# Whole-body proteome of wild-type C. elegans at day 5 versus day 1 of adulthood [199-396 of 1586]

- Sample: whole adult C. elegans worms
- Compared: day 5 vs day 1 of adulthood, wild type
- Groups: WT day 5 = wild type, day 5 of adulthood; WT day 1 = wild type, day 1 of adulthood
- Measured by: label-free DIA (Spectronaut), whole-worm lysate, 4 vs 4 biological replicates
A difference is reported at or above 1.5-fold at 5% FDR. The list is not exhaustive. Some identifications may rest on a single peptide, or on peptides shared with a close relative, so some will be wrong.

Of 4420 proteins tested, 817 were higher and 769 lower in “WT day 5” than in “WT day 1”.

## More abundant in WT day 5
- mbk-1 – Dual specificity tyrosine-phosphorylation-regulated kinase mbk-1: 3.7×, 4/4 agree
- CELE_Y42A5A.5 – LYR motif-containing protein 5: 3.7×, 4/4 agree
- CELE_F20D12.2 – PCI domain-containing protein: 3.7×, 4/4 agree
- tbh-1 – Tyramine beta-hydroxylase: 3.7×, 4/4 agree
- C05G5.2 – WASH complex subunit FAM21: 3.6×, 2/2 agree
- CELE_F01D5.5 – ShKT domain-containing protein: 3.6×, 4/4 agree
- ttr-50 – TransThyretin-Related family domain: 3.6×, 4/4 agree
- nspc-15 – Nematode Specific Peptide family, group C: 3.5×, 2/2 agree
- C53B7.2 – TIL domain-containing protein: 3.5×, 4/4 agree
- CELE_ZC449.5 – Proteoglycan 4: 3.5×, 4/4 agree
- B0513.4 – Transposase: 3.5×, 4/4 agree
- calu-2 – CALUmenin (Calcium-binding protein) homolog: 3.5×, 4/4 agree
- CELE_Y94H6A.12 – peptidyl-tRNA hydrolase: 3.4×, 2/2 agree
- npp-11 – Nuclear Pore complex Protein: 3.4×, 4/4 agree
- perm-2 – PERMeable eggshell: 3.4×, 4/4 agree
- CELE_F26E4.4 – DNA-directed RNA polymerase III subunit RPC4: 3.4×, 4/4 agree
- CELE_F32D1.7 – Protein lilliputian: 3.4×, 4/4 agree
- C08F8.2 – ATP-dependent RNA helicase SUV3 homolog, mitochondrial: 3.4×, 4/4 agree
- CELE_E04F6.8 – Cuticle protein: 3.3×, 4/4 agree
- icp-1 – InCenP homolog: 3.3×, 4/4 agree
- mex-6 – Zinc finger protein mex-6: 3.3×, 4/4 agree
- T05H10.4 – Uncharacterized protein T05H10.4: 3.3×, 4/4 agree
- ugt-26 – UDP-glucuronosyltransferase: 3.3×, 4/4 agree
- ttr-41 – TransThyretin-Related family domain: 3.3×, 4/4 agree
- lea-1 – Plant Late Embryo Abundant (LEA) related: 3.3×, 4/4 agree
- tpxl-1 – TPX2 (Targeting Protein for Xenopus Klp2)-Like: 3.2×, 4/4 agree
- cex-1 – Calexcitin-1: 3.2×, 4/4 agree
- CELE_F40F8.5 – Expressed conserved protein: 3.2×, 4/4 agree
- ttr-45 – TransThyretin-Related family domain: 3.2×, 4/4 agree
- yap-1 – Yes-associated protein homolog 1: 3.2×, 4/4 agree
- tag-290 – BPTI/Kunitz inhibitor domain-containing protein: 3.2×, 4/4 agree
- svh-2 – Tyrosine-protein kinase receptor svh-2: 3.2×, 3/3 agree
- cpi-1 – Cystatin cpi-1: 3.2×, 4/4 agree
- rnp-1 – RNA-binding protein rnp-1: 3.2×, 4/4 agree
- cdl-1 – Histone RNA hairpin-binding protein: 3.2×, 4/4 agree
- acin-1 – ACINus (Mammalian Apoptotic Chromatin condensation Inducer in the Nucleus) homolog: 3.2×, 4/4 agree
- CELE_F56C11.3 – Sulfhydryl oxidase: 3.1×, 4/4 agree
- F42H10.6 – Putative esterase F42H10.6: 3.1×, 4/4 agree
- ttr-35 – TransThyretin-Related family domain: 3.1×, 4/4 agree
- F08B12.4 – Uncharacterized protein F08B12.4: 3.1×, 4/4 agree
- CELE_F48E8.3 – fumarate reductase (NADH): 3.1×, 4/4 agree
- dss-1 – Probable 26S proteasome complex subunit dss-1: 3.1×, 4/4 agree
- pvf-1 – PDGF/VEGF growth factor related: 3.1×, 4/4 agree
- ensa-1 – ENdoSulfine Alpha: 3.1×, 4/4 agree
- F37H8.5 – GILT-like protein F37H8.5: 3×, 4/4 agree
- ccg-1 – Conserved Cysteine/Glycine domain protein: 3×, 4/4 agree
- CELE_M28.10 – Flo11 domain-containing protein: 3×, 4/4 agree
- clec-49 – C-type LECtin: 3×, 4/4 agree
- gyg-2 – GlYcoGenin like: 3×, 4/4 agree
- CELE_Y105C5B.15 – Purple acid phosphatase: 3×, 4/4 agree
- CELE_Y48C3A.12 – Serine-rich adhesin for platelets: 3×, 4/4 agree
- ZC373.5 – Probable methylthioribulose-1-phosphate dehydratase: 3×, 4/4 agree
- CELE_T04F3.4 – EF-hand domain-containing protein: 3×, 4/4 agree
- B0041.8 – Plus3 domain-containing protein: 3×, 4/4 agree
- mdf-2 – MAD (Yeast Mitosis arrest DeFicient) related: 3×, 4/4 agree
- 3E324 – WD repeat-containing protein 55: 3×, 3/3 agree
- air-1 – Aurora/Ipl1 Related kinase: 3×, 4/4 agree
- bmk-1 – Kinesin-like protein: 3×, 4/4 agree
- hcp-1 – HoloCentric chromosome binding Protein: 3×, 4/4 agree
- cysl-4 – Cysteine synthase: 3×, 4/4 agree
- CELE_F13H8.11 – Lipase_GDSL domain-containing protein: 3×, 4/4 agree
- agt-1 – AlkylGuanine DNA alkylTransferase: 3×, 2/2 agree
- CELE_Y40B1A.3 – WW domain-containing protein: 2.9×, 4/4 agree
- col-98 – COLlagen: 2.9×, 4/4 agree
- CELE_ZC412.3 – Abnormal cell migration protein 18-like fibronectin type I domain-containing protein: 2.9×, 4/4 agree
- attf-2 – AT hook Transcription Factor family: 2.9×, 4/4 agree
- clec-266 – C-type LECtin: 2.9×, 4/4 agree
- tbca-1 – Tubulin-specific chaperone A: 2.9×, 4/4 agree
- CELE_F49E2.5 – Nucleolar protein 16: 2.9×, 4/4 agree
- gmn-1 – Geminin homolog: 2.9×, 4/4 agree
- comt-4 – Catechol-O-MethylTransferase family: 2.9×, 4/4 agree
- cht-1 – Probable endochitinase: 2.9×, 4/4 agree
- dyrb-1 – Dynein light chain roadblock: 2.9×, 4/4 agree
- CELE_F53C11.9 – TIL domain-containing protein: 2.9×, 4/4 agree
- CELE_ZK856.16 – Ovule protein: 2.9×, 4/4 agree
- CELE_T23C6.4 – Caprin-1_dimer domain-containing protein: 2.9×, 4/4 agree
- CELE_ZK822.2 – SXP/RAL-2 family protein Ani s 5-like cation-binding domain-containing protein: 2.9×, 4/4 agree
- hoe-1 – Zinc phosphodiesterase ELAC protein 2 homolog: 2.8×, 4/4 agree
- crml-1 – CARMIL (Capping, ARp2/3, Myosin I Linker protein) homolog: 2.8×, 4/4 agree
- CELE_T24B8.3 – Prothymosin alpha: 2.8×, 4/4 agree
- CELE_T28H10.3 – legumain: 2.8×, 4/4 agree
- lig-1 – DNA ligase 1: 2.8×, 4/4 agree
- CELE_K03B4.2 – HUN domain-containing protein: 2.8×, 4/4 agree
- bir-1 – Chromosomal passenger complex protein bir-1: 2.8×, 4/4 agree
- ubc-1 – Ubiquitin-conjugating enzyme E2 1: 2.8×, 4/4 agree
- btb-14 – BTB/POZ domain-containing protein Y57A10B.3: 2.8×, 4/4 agree
- CELE_W05H9.1 – Lysosome-Related Organelle protein: 2.8×, 4/4 agree
- teg-1 – Tumorous Enhancer of Glp-1(Gf): 2.8×, 4/4 agree
- CELE_ZK1127.13 – Phage tail protein: 2.7×, 4/4 agree
- CELE_ZK105.1 – T20D4.11-like domain-containing protein: 2.7×, 4/4 agree
- aex-3 – MAP kinase-activating death domain protein: 2.7×, 3/3 agree
- F37F2.2 – Probable signal recognition particle 19 kDa protein: 2.7×, 4/4 agree
- tyms-1 – Thymidylate synthase: 2.7×, 4/4 agree
- CELE_W01G7.4 – Probable RNA polymerase II nuclear localization protein SLC7A6OS: 2.7×, 4/4 agree
- baf-1 – Barrier-to-autointegration factor 1: 2.7×, 4/4 agree
- CELE_R09B3.2 – RRM domain-containing protein: 2.7×, 4/4 agree
- perm-4 – PERMeable eggshell: 2.7×, 4/4 agree
- CELE_Y44E3A.4 – SH3 domain-containing protein: 2.7×, 4/4 agree
- CELE_ZK856.7 – Secreted protein: 2.7×, 4/4 agree

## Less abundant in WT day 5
- cogc-6 – Conserved oligomeric Golgi complex subunit 6: 3.5×, 4/4 agree
- ifc-2 – Intermediate filament protein ifc-2: 3.5×, 4/4 agree
- CELE_T26C5.3 – Acetyl-coenzyme A transporter 1: 3.5×, 2/2 agree
- CELE_Y38H8A.3 – non-specific serine/threonine protein kinase: 3.5×, 4/4 agree
- C39D10.8 – DUF4440 domain-containing protein: 3.5×, 4/4 agree
- lin-23 – F-box/WD repeat-containing protein lin-23: 3.5×, 4/4 agree
- pho-1 – Intestinal acid phosphatase: 3.4×, 4/4 agree
- rde-12 – DEAD-box ATP-dependent RNA helicase rde-12: 3.4×, 4/4 agree
- tat-5 – Probable phospholipid-transporting ATPase tat-5: 3.4×, 4/4 agree
- CELE_Y92H12BR.2 – Chromatin target of PRMT1 protein C-terminal domain-containing protein: 3.4×, 4/4 agree
- cpr-5 – Cathepsin B-like cysteine proteinase 5: 3.4×, 4/4 agree
- rps-7 – Small ribosomal subunit protein eS7: 3.4×, 4/4 agree
- dhs-13 – DeHydrogenases, Short chain: 3.4×, 4/4 agree
- rpl-37A – Large ribosomal subunit protein eL43: 3.4×, 4/4 agree
- let-716 – rRNA biogenesis protein RRP5: 3.4×, 4/4 agree
- CELE_cTel55X.1 – FAR-17a/AIG1-like protein: 3.4×, 3/3 agree
- nola-3 – Putative H/ACA ribonucleoprotein complex subunit 3: 3.4×, 4/4 agree
- pod-2 – Acetyl-CoA carboxylase: 3.4×, 4/4 agree
- gly-3 – Polypeptide N-acetylgalactosaminyltransferase 3: 3.3×, 4/4 agree
- sur-5 – Acetoacetyl-CoA synthetase: 3.3×, 4/4 agree
- rps-13 – Small ribosomal subunit protein uS15: 3.3×, 4/4 agree
- ugt-47 – Putative UDP-glucuronosyltransferase ugt-47: 3.3×, 4/4 agree
- gly-8 – Probable N-acetylgalactosaminyltransferase 8: 3.3×, 4/4 agree
- fard-1 – Fatty acyl-CoA reductase: 3.3×, 4/4 agree
- F23B12.7 – Uncharacterized protein F23B12.7: 3.3×, 4/4 agree
- C24H12.4 – RNA helicase: 3.3×, 4/4 agree
- rpl-10L – Large ribosomal subunit protein uL16: 3.3×, 4/4 agree
- symk-1 – SYMpleKin cleavage and polyadenylation factor: 3.3×, 4/4 agree
- CELE_F29C4.2 – Mitochondrial cytochrome c oxidase subunit VIc/VIIs domain-containing protein: 3.3×, 4/4 agree
- dap-3 – Mammalian cell Death Associated Protein related: 3.2×, 4/4 agree
- ads-1 – Alkyldihydroxyacetonephosphate synthase: 3.2×, 4/4 agree
- cgr-1 – CRAL/TRIO and GOLD domain suppressor of activated Ras: 3.2×, 2/2 agree
- CELE_F26E4.6 – Cytochrome c oxidase polypeptide VIIc: 3.2×, 4/4 agree
- CELE_T09A12.5 – Stress-associated endoplasmic reticulum protein: 3.2×, 4/4 agree
- pkn-1 – Protein Kinase N (PKN) homolog: 3.2×, 3/3 agree
- rps-16 – Small ribosomal subunit protein uS9: 3.2×, 4/4 agree
- his-74 – Histone H3.3-like type 2: 3.2×, 4/4 agree
- mrpl-35 – Large ribosomal subunit protein bL35m: 3.2×, 4/4 agree
- nduo-1 – NADH-ubiquinone oxidoreductase chain 1: 3.2×, 4/4 agree
- mrps-10 – Small ribosomal subunit protein uS10m: 3.1×, 4/4 agree
- CELE_W01D2.1 – Ribosomal protein L37: 3.1×, 4/4 agree
- lipl-5 – Lipase lipl-5: 3.1×, 4/4 agree
- rsp-1 – Probable splicing factor, arginine/serine-rich 1: 3.1×, 4/4 agree
- smgl-1 – Neuroblastoma-amplified sequence: 3.1×, 2/2 agree
- hil-2 – Histone H1.2: 3.1×, 4/4 agree
- ilys-5 – Invertebrate LYSozyme: 3.1×, 4/4 agree
- dct-6 – Protein dct-6: 3.1×, 2/2 agree
- rps-11 – Ribosomal Protein, Small subunit: 3.1×, 4/4 agree
- C53D6.7 – Galectin: 3.1×, 4/4 agree
- clu-1 – Clustered mitochondria protein homolog: 3.1×, 4/4 agree
- CELE_K01C8.1 – L-serine deaminase: 3.1×, 4/4 agree
- set-9 – Histone-lysine N-methyltransferase set-9: 3.1×, 4/4 agree
- C06B3.6 – DUF3444 domain-containing protein: 3×, 4/4 agree
- mrpl-45 – Large ribosomal subunit protein mL45: 3×, 4/4 agree
- mrpl-23 – Large ribosomal subunit protein uL23m: 3×, 4/4 agree
- his-24 – Histone 24: 3×, 4/4 agree
- mpdu-1 – Mannose-P-dolichol utilization defect 1 protein homolog: 3×, 4/4 agree
- CELE_E04F6.4 – PLD phosphodiesterase domain-containing protein: 3×, 4/4 agree
- CELE_Y38E10A.24 – Complex I-B12: 3×, 4/4 agree
- R05D3.6 – Putative ATP synthase subunit epsilon, mitochondrial: 2.9×, 4/4 agree
- pept-1 – Peptide transporter family 1: 2.9×, 4/4 agree
- CELE_T08H10.1 – NADP-dependent oxidoreductase domain-containing protein: 2.9×, 4/4 agree
- mrps-15 – Small ribosomal subunit protein uS15m: 2.9×, 4/4 agree
- mrpl-37 – Mitochondrial Ribosomal Protein, Large: 2.9×, 4/4 agree
- rps-23 – Small ribosomal subunit protein uS12: 2.9×, 4/4 agree
- rpl-15 – Large ribosomal subunit protein eL15: 2.9×, 4/4 agree
- tsp-8 – Tetraspanin: 2.9×, 4/4 agree
- elo-3 – Putative fatty acid elongase 3: 2.9×, 4/4 agree
- rpoa-2 – DNA-directed RNA polymerase I subunit RPA2 homolog: 2.9×, 4/4 agree
- rpl-10a – Large ribosomal subunit protein uL1: 2.9×, 4/4 agree
- mrps-5 – Small ribosomal subunit protein uS5m: 2.9×, 4/4 agree
- bcat-1 – Branched-chain-amino-acid aminotransferase, cytosolic: 2.9×, 4/4 agree
- F22B5.10 – Calcium load-activated calcium channel homolog: 2.9×, 4/4 agree
- C38H2.2 – Glycoprotein-N-acetylgalactosamine 3-beta-galactosyltransferase 1: 2.8×, 3/3 agree
- Y17G7B.18 – Probable RNA methyltransferase Y17G7B.18: 2.8×, 2/2 agree
- CELE_F45D11.15 – B30.2/SPRY domain-containing protein: 2.8×, 4/4 agree
- sptl-1 – Serine palmitoyltransferase 1: 2.8×, 4/4 agree
- idhg-2 – Isocitrate dehydrogenase: 2.8×, 4/4 agree
- C17H12.8 – CUB-like domain-containing protein: 2.8×, 4/4 agree
- toe-1 – HEAT repeat-containing protein 1 homolog: 2.8×, 4/4 agree
- CELE_F53H1.1 – RNA helicase: 2.8×, 3/3 agree
- nucl-1 – Nucleolin homolog 1: 2.8×, 4/4 agree
- mrpl-1 – Mitochondrial Ribosomal Protein, Large: 2.8×, 4/4 agree
- rpl-9 – Large ribosomal subunit protein uL6: 2.8×, 4/4 agree
- daf-25 – Dauer abnormal formation protein 25: 2.8×, 4/4 agree
- CELE_Y69E1A.2 – Nematode Specific Peptide family: 2.8×, 4/4 agree
- phat-2 – PHAryngeal gland Toxin-related: 2.8×, 3/3 agree
- CELE_E01G4.6 – CPG4 domain-containing protein: 2.8×, 4/4 agree
- vdac-1 – Probable voltage-dependent anion-selective channel: 2.8×, 4/4 agree
- ctb-1 – Cytochrome b: 2.8×, 4/4 agree
- C06A1.2 – Transcellular chaperone signaling (X)cross tissue: 2.8×, 4/4 agree
- CELE_Y45F10D.7 – WD_REPEATS_REGION domain-containing protein: 2.8×, 4/4 agree
- ifc-1 – Intermediate filament protein ifc-1: 2.8×, 4/4 agree
- cox-5A – Cytochrome c oxidase subunit 5A, mitochondrial: 2.8×, 4/4 agree
- CELE_Y71F9AL.12 – Increased recombination centers protein 6: 2.8×, 4/4 agree
- rpl-19 – Large ribosomal subunit protein eL19: 2.7×, 4/4 agree
- dhfr-1 – Putative dihydrofolate reductase: 2.7×, 4/4 agree
- vbh-1 – Vasa-and Belle-like Helicase: 2.7×, 4/4 agree
- hum-5 – Heavy chain, Unconventional Myosin: 2.7×, 4/4 agree